**Polar metabolites detected in blood plasma of adult male C57BL/6 mice fed chow**

Blood plasma was taken from adult (24-28 week) male C57BL/6 mice on standard chow after a four-hour fast, at three times of day. Polar metabolites were recovered from the aqueous phase of an automated MTBE/methanol liquid-liquid extraction. They were measured by hydrophilic interaction chromatography (HILIC) LC-MS in positive ion mode.

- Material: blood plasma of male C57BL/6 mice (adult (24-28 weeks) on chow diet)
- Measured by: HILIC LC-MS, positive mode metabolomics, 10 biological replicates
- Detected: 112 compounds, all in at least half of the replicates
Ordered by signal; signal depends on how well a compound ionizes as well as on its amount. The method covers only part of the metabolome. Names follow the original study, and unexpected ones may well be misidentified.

1. Betaine
2. Acetylcarnitine
3. Carnitine
4. Glycerophosphocholine
5. Isoleucine
6. Alanine
7. Taurine
8. Creatinine
9. LPC 16:0
10. Choline
11. Nicotinamide
12. Dimethylglycine
13. 4-Hydroxyproline
14. 3-Methylhistidine
15. Ureidopropionic acid
16. Trigonelline
17. Acetylglycine
18. Ornithine
19. Asparagine
20. Pipecolic acid
21. 2-Piperidinone
22. Pantothenic acid | found in 8 of 10
23. IMP
24. 2-Aminoisobutyric acid
25. Glutamic acid
26. Guanidoacetic acid
27. Deoxycytidine
28. Allantoin
29. 3-Aminoisobutyric acid
30. N-Acetylalanine
31. GABA
32. 2-Oxindole
33. N-Acetyltryptophan
34. Glucosamine
35. Pyroglutamic acid
36. N-Acetylphenylalanine
37. Methylimidazoleacetic acid
38. Pro-Leu
39. Cytosine
40. LPC 15:0
41. N6-Methyllysine
42. N6,N6,N6-Trimethyllysine
43. N-Acetylmethionine
44. Anserine
45. Kynurenine
46. Aspartic acid
47. 4-Hydroxybenzaldehyde
48. Creatine
49. S-Methylcysteine
50. O-Acetylserine
51. 2-Pyrrolidinone
52. Imidazoleacetic acid
53. Hypotaurine
54. 4-Pyridoxic acid | found in 7 of 10
55. N-Acetylaspartic acid
56. 7-Methylguanine
57. Uric acid
58. 4-Acetamidobutanoic acid
59. N6,N6-Dimethyllysine
60. Hippuric acid
61. Kynurenic acid
62. N-Acetyllysine
63. Glycyl-Asparagine
64. N-Acetylgalactosamine
65. Glycerol 3-phosphate
66. 4-Guanidinobutanoic acid
67. 5-Aminolevulinic acid
68. Adenosine
69. 4-Quinolinecarboxylic acid
70. Alanyl-glutamine
71. N-Acetylhistamine
72. Indolelactic acid
73. Ribothymidine
74. Indole-3-acetamide
75. Acetoacetic acid
76. Carnosine
77. 5,6-Dihydro-6-methyluracil
78. AMP
79. Thymidine
80. Cinnamic acid
81. Prolylglycine
82. 3-Methylhistamine
83. Xanthurenic acid
84. Deoxyuridine
85. Alanyl-methionine
86. Nicotinic acid
87. Uracil
88. Indoleacetaldehyde
89. N-Acetylserine
90. cAMP
91. Homocysteine thiolactone
92. Indoleacrylic acid
93. N-Acetylneuraminic acid
94. N6-Carboxymethyllysine
95. N4-Acetylcytidine
96. Taurocholic acid
97. Indoleacetic acid
98. Pseudouridine
99. Indole-3-carboxylic acid
100. Thiamine
101. Cortisol
102. Dihydrouracil
103. Cystathionine
104. Quinolinic acid
105. LPC O-16:1
106. 5-Valerolactone
107. Glutathione
108. ADP
109. Glu-Glu
110. GMP
111. ATP
112. ADP-ribose

Betaine, carnitine and acetylcarnitine, amino acids such as isoleucine and alanine, and glycerophosphocholine give the strongest signals. These are typical abundant, readily ionized plasma metabolites. Ranks reflect positive-mode detector response, so compounds that ionize poorly, such as many sugars and organic acids, are under-represented.